## Integrator complex subunit 3 (ints3), Danio rerio

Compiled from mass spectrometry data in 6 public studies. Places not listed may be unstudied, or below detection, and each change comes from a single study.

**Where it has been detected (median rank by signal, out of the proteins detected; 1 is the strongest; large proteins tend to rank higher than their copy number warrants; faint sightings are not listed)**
• retina  no. 790 of 1300 (1 study)
• sperm  no. 2300 of 4700 (1 study)
• larval trunk  no. 4000 of 6800 (1 study)
• larva  no. 4100 of 6000 (1 study)
• PAC2 cells  no. 4300 of 6400 (1 study)
• embryo  no. 4800 of 7700 (1 study)